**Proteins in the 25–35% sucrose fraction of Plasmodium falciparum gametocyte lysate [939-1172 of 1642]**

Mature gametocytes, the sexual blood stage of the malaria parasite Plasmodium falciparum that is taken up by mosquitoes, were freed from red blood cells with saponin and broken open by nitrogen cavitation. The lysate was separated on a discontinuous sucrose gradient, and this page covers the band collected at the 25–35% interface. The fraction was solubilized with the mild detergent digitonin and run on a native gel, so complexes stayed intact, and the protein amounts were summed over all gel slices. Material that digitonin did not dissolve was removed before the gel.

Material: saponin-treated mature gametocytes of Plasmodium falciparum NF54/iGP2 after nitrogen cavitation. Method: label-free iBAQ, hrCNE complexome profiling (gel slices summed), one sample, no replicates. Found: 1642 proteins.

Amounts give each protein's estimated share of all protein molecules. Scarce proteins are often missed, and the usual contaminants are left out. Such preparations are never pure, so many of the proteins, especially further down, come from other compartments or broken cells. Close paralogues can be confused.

symbol	name	share (ppm)
PMV	Plasmepsin V	27
PF3D7_0402100	PRESAN domain-containing protein	27
PF3D7_1311300	ATP synthase subunit gamma	27
PF3D7_0805600	PAP2-like protein, putative	27
PF3D7_0419500	Uncharacterized protein	27
PF3D7_0910100	Exportin-7, putative	27
PF3D7_1331600	Very-long-chain (3R)-3-hydroxyacyl-CoA dehydratase	26
PF3D7_1354200	Phosphoinositide phosphatase SAC1	26
PF3D7_0525800	Inner membrane complex protein 1g, putative	26
PF3D7_1437900	HSP40, subfamily A	26
PF3D7_0812400	Importin subunit alpha	26
PF3D7_1246800	Signal recognition particle receptor subunit beta	26
PF3D7_1421500	Mitochondrial import inner membrane translocase subunit TIM8, putative	26
PKG	cGMP-dependent protein kinase	26
PF3D7_0312800	60S ribosomal protein L26, putative	26
PF3D7_0718500	Prefoldin subunit 3	26
PF3D7_0817700	Rhoptry neck protein 5	26
PF3D7_0305300	Transporter, putative	26
PF3D7_1407700	Uncharacterized protein	25
PF3D7_0801800	Mannose-6-phosphate isomerase	25
PF3D7_1342300	Tetratricopeptide repeat protein, putative	25
PF3D7_0909800	Small nuclear ribonucleoprotein Sm D3	25
PF3D7_1456900	Uncharacterized protein	25
PF3D7_1022400	Serine/arginine-rich splicing factor 4	25
PF3D7_1403900	Serine/threonine protein phosphatase CPPED1, putative	25
UCH54	Ubiquitin carboxyl-terminal hydrolase UCH54	25
PF3D7_0627700	Transportin	25
PF3D7_0501100.2	Heat shock protein 40, type II	25
PF3D7_1113400	Ubiquitin domain-containing protein DSK2, putative	24
PF3D7_1142800	ATP synthase-associated protein, putative	24
PF3D7_0207300	Serine repeat antigen 8	24
PF3D7_1335000	MSP7-like protein	24
PF3D7_1349700	Peptidase, putative	24
PF3D7_1125100	ATP synthase F0 subunit b-like protein, putative	24
MAL3P6.3	Probable inorganic pyrophosphatase	24
PF3D7_0506900	Rhomboid-like protease	24
PF3D7_1315400	Zinc finger (CCCH type) protein, putative	24
PF3D7_1457600	Uncharacterized protein	24
PF3D7_1450900	Acetyl-CoA acetyltransferase, putative	24
PF3D7_1343700	Kelch protein K13	24
PF3D7_1368200	ABC transporter E family member 1, putative	24
PF3D7_0215700	DNA-directed RNA polymerase subunit beta	24
PFD6	Probable prefoldin subunit 6	24
PF3D7_0622800	Leucine--tRNA ligase	24
PF3D7_0936800	PRESAN domain-containing protein	24
PF3D7_1216300	Signal recognition particle subunit SRP19	23
PF3D7_0304200	EH domain-containing protein	23
PF3D7_0601900	Uncharacterized protein	23
PF3D7_0403100	Regulator of chromosome condensation, putative	23
FKBP35	Peptidyl-prolyl cis-trans isomerase FKBP35	23
Pfn	Profilin	22
PF3D7_0823200	RNA-binding protein, putative	22
PF3D7_1137400	UVB-resistance protein UVR8 homologue	22
PF3D7_1455200.1	Methyltransferase, putative	22
PF3D7_0526700	Uncharacterized protein	22
PF3D7_0933200	Calcyclin-binding protein, putative	22
PF3D7_0111500	UMP-CMP kinase, putative	22
PF3D7_0711500	Regulator of chromosome condensation, putative	22
PF3D7_0503100	4-diphosphocytidyl-2-C-methyl-D-erythritol kinase, putative	22
PF3D7_1472100	Protein YIPF	22
PF3D7_0503300	Serine/arginine-rich splicing factor 12	22
PF3D7_1128400	Bifunctional farnesyl/geranylgeranyl diphosphate synthase	22
PF3D7_0914400	At4g15545-like C-terminal domain-containing protein	22
PF3D7_1355100	DNA replication licensing factor MCM6	22
PF3D7_1223800	Citrate/oxoglutarate carrier protein, putative	22
PF3D7_0927300	Fumarate hydratase	22
PFE0165w	Cofilin/actin-depolymerizing factor homolog 1	21
PF3D7_1369700	U2 small nuclear ribonucleoprotein A, putative	21
PF3D7_1212700	Eukaryotic translation initiation factor 3 subunit A	21
PF3D7_1330000.1	PITH domain-containing protein, putative	21
PF3D7_1357900	Pyrroline-5-carboxylate reductase, putative	21
CBP2	CX3CL1-binding protein 2	21
LSM3	U6 snRNA-associated Sm-like protein LSm3	21
PF3D7_0606900	Glutaredoxin-like protein	21
PF3D7_0105400.1	Uncharacterized protein	21
PF3D7_0404700	Dipeptidyl peptidase 1	21
PF3D7_0411900	DNA polymerase	21
PF3D7_1121100	Uncharacterized protein	21
PF3D7_0620400	Merozoite surface protein 10	21
PF3D7_1302000	EMP1-trafficking protein	21
PF3D7_1334200	Chaperone binding protein, putative	21
PF3D7_1201700	Uncharacterized protein	20
PF3D7_0108700	Secreted ookinete protein, putative	20
PF3D7_1336900	Tryptophan--tRNA ligase	20
PF3D7_0304500	1-cys-glutaredoxin-like protein-1	20
FP2A	Falcipain-2a	20
PF3D7_1428000	Uncharacterized protein	20
PF3D7_1236400	Uncharacterized protein	20
PF3D7_1210100	Syntaxin, Qa-SNARE family	20
PF3D7_0517700	Eukaryotic translation initiation factor 3 subunit B	20
proRS	Proline--tRNA ligase	20
PF3D7_0207800	Serine repeat antigen 3	20
PF3D7_1362000	Cytochrome c oxidase subunit ApiCOX24, putative	20
PF3D7_1330600	Elongation factor Tu	19
PF3D7_0528200	Eukaryotic translation initiation factor 3 subunit E	19
PF3D7_0528000	Proteasome maturation factor UMP1, putative	19
PF3D7_1313900	Ankyrin-repeat protein, putative	19
PF3D7_1020100	Dynein light chain roadblock	19
PF3D7_1134500	GPI inositol-deacylase	19
PF3D7_0502900	Tim10/DDP family zinc finger protein, putative	19
PF3D7_1143200	DnaJ protein, putative	19
PF3D7_1241700	Replication factor C subunit 4, putative	19
PF3D7_1236000	Vesicle transport v-SNARE protein VTI1, putative	19
PFC0225c	Elongation factor Ts, mitochondrial	19
PF3D7_1002400.2	Transformer-2 protein homolog beta, putative	18
PF3D7_0201800	Knob associated heat shock protein 40	18
PF3D7_0621800	Nascent polypeptide-associated complex subunit alpha, putative	18
PF3D7_1145400	Dynamin-like protein	18
PF3D7_1027300	Peroxiredoxin	18
PF3D7_0216600	MtN3-like protein	18
PF3D7_1223400	Phospholipid-transporting ATPase, putative	18
PF3D7_0829200	Prohibitin	18
PF3D7_1239700	ATP-dependent zinc metalloprotease FTSH 1	18
PF3D7_1333800	Voldacs domain-containing protein, putative	17
PF3D7_1033100	S-adenosylmethionine decarboxylase/ornithine decarboxylase	17
PF41	Merozoite surface protein P41	17
PF3D7_0830400	CRA domain-containing protein, putative	17
PF3D7_0814600	Uncharacterized protein	17
PF3D7_0602100	ATP-dependent RNA helicase, putative	17
PF3D7_1036800	Acetyl-CoA transporter, putative	17
PF3D7_1463200	Replication factor C subunit 3, putative	17
PF3D7_1333300	Transmembrane emp24 domain-containing protein, putative	17
PF3D7_0604700	Glyoxalase I-like protein GILP	17
PF3D7_0812100	Proteasome activator complex subunit 4, putative	17
AAT1	Putative amino acid transporter AAT1	17
PF3D7_1401800	Choline kinase	17
PF3D7_0415400	Coatomer subunit zeta	17
PF3D7_0214900	Rhoptry neck protein 6	17
PF3D7_1124600	Ethanolamine kinase	16
PF3D7_1325600	Mitochondrial fission 1 protein	16
PF3D7_0505200	Actin-like protein, putative	16
PF3D7_0513600	Deoxyribodipyrimidine photo-lyase, putative	16
PF3D7_0312400	Glycogen synthase kinase 3	16
PF3D7_1251200	Coronin	16
PF3D7_0204100	Sel1 repeat-containing protein, putative	16
PF3D7_0811400	Non-canonical E2 ubiquitin-conjugating enzyme C-terminal domain-containing protein	16
PFE1050w	Adenosylhomocysteinase	16
PF3D7_1455900	Polyprenol reductase	16
PF3D7_0511200	Stearoyl-CoA desaturase	16
PF3D7_0821000	Dynamin_N domain-containing protein	16
PF3D7_1452300	Derlin	16
PF3D7_1414000	26S proteasome regulatory subunit RPN13, putative	16
PF3D7_0201900	Erythrocyte membrane protein 3	15
PF3D7_1437400	Pantothenate kinase 2, putative	15
PF3D7_0527100	Ubiquitin-conjugating enzyme E2 N, putative	15
MAL7P1.162	Dynein heavy chain-like protein 1	15
PF3D7_1216900	DNA-binding chaperone, putative	15
PF3D7_1019400	60S ribosomal protein L30e, putative	15
PF3D7_1325100	Phosphoribosylpyrophosphate synthetase	15
PF3D7_1445900	ATP-dependent RNA helicase DDX5, putative	15
PF3D7_1029200	WD repeat-containing protein, putative	15
PF3D7_0207400	Serine repeat antigen 7	15
PF3D7_1303500	Sodium/hydrogen exchanger	15
PF3D7_0321400	Protein kinase, putative	15
PF3D7_0205600	Uncharacterized protein	14
PF3D7_1035500	Merozoite surface protein 6	14
PF3D7_1245900	Ankyrin-repeat protein, putative	14
PF3D7_1472800	HSP20-like chaperone, putative	14
PF3D7_1438000	Eukaryotic translation initiation factor 2A	14
PF3D7_1466900	Rhoptry protein	14
PF3D7_1224100	Uncharacterized protein	14
PF3D7_1022800	4-hydroxy-3-methylbut-2-en-1-yl diphosphate synthase (Ferredoxin), putative	14
PF3D7_0422800	Serpentine receptor, putative	14
IscU	Iron-sulfur cluster assembly protein IscU	14
PF3D7_1128300	ATP-dependent 6-phosphofructokinase	14
PF3D7_0505900	Mediator of RNA polymerase II transcription subunit 11, putative	14
PF3D7_0322000	Peptidyl-prolyl cis-trans isomerase	14
PF3D7_0405800	Uncharacterized protein	14
PF3D7_1149200	Ring-infected erythrocyte surface antigen	14
PF3D7_1327300	Uncharacterized protein	14
PF3D7_1015800	Ribonucleoside-diphosphate reductase small chain, putative	14
PF3D7_0923000	DNA-directed RNA polymerase II subunit RPB3, putative	14
PF3D7_0919700	Pyridoxal phosphate homeostasis protein	14
PF3D7_0307800	PDZ domain-containing protein	14
PF3D7_1032800	Protein phosphatase 1 regulatory subunit 7	14
PFF1365c	Putative E3 ubiquitin-protein ligase protein PFF1365c	13
PF3D7_0103800	Actin-related protein	13
PF3D7_0715600	GTP-binding translation elongation factor tu family protein, putative	13
PF3D7_0806500	DnaJ protein, putative	13
PF3D7_0422100	Transmembrane emp24 domain-containing protein, putative	13
PF3D7_0314300	Derlin	13
PF3D7_1434600	Methionine aminopeptidase 2	13
PF3D7_1310000	ATP synthase subunit O, mitochondrial, putative	13
PF3D7_1450400	Zinc finger protein, putative	13
PF3D7_0303000	Vesicle-fusing ATPase	13
PF3D7_1018300	Peptidase, putative	13
PF3D7_1365400	Ubiquitin-activating enzyme	13
CBP1	CX3CL1-binding protein 1	13
PF3D7_0929200	RNA-binding protein, putative	13
PF3D7_1211400	Heat shock protein DNAJ homologue Pfj4	13
PF3D7_1327800	Ribose-phosphate pyrophosphokinase, putative	13
PF3D7_0602500	Geranylgeranyl transferase type-2 subunit beta	13
PF3D7_1035900	PUM-HD domain-containing protein	13
PF3D7_0202000	Knob-associated histidine-rich protein	13
PF3D7_1314500	Transmembrane emp24 domain-containing protein, putative	12
PF3D7_0807600	Uncharacterized protein	12
ICP	Falstatin	12
PF3D7_1116000	Rhoptry neck protein 4	12
PF3D7_1448400	Ubiquitin-protein ligase, putative	12
PF3D7_0801300	von Willebrand factor A domain-related protein	12
PF3D7_1330800	RNA-binding protein, putative	12
PF3D7_0108300	Uncharacterized protein	12
PF3D7_1328200	Uncharacterized protein	12
PF3D7_1033700	Bromodomain protein 1	12
PF3D7_1351800.1	Glutaredoxin domain-containing protein	12
PF3D7_0524600	50S ribosomal protein L12, apicoplast, putative	12
PF3D7_0905900	Coatomer subunit beta	12
PF3D7_1238600	Sphingomyelin phosphodiesterase	12
PF3D7_0925700	Histone deacetylase	12
PF3D7_0935800	Cytoadherence linked asexual protein 9	12
PF3D7_0932800	Importin alpha re-exporter, putative	12
PF3D7_0413700	Lysine decarboxylase-like protein, putative	12
PF3D7_0520400	Single-stranded DNA-binding protein, putative	12
PF3D7_0310600.1	Eukaryotic translation initiation factor 3 subunit K	12
PF3D7_0501200	Parasite-infected erythrocyte surface protein	12
PF3D7_0823800	DnaJ protein, putative	11
PF3D7_0915000	Type II NADH:ubiquinone oxidoreductase	11
PF3D7_1008800	Nucleolar protein 5, putative	11
PF3D7_1423700	NTF2 domain-containing protein	11
PF3D7_1370300	Membrane associated histidine-rich protein 1	11
PF3D7_1451700	Calcineurin subunit B	11
PF3D7_0419400	Oocyst capsule protein	11
PF3D7_0520600	Bis(5-nucleosyl)-tetraphosphatase [asymmetrical]	11
PF3D7_0731500	Erythrocyte binding antigen-175	11
PF3D7_1226900	Parasitophorous vacuolar protein 2	11
PF3D7_1360900.1	RNA-binding protein, putative	11
PF3D7_1477700	PRESAN domain-containing protein	11
PF3D7_0602200	MYND-type zinc finger protein, putative	11
PF3D7_1244800	Translation machinery-associated protein 46, putative	11
PF3D7_1346600	DUF6827 domain-containing protein	11
PF07_0047	Putative cell division cycle ATPase	11
PF3D7_1021300	Apicoplast integral membrane protein, putative	11
PF3D7_0705400	DNA helicase	11
PF3D7_1458400	Aminodeoxychorismate lyase	11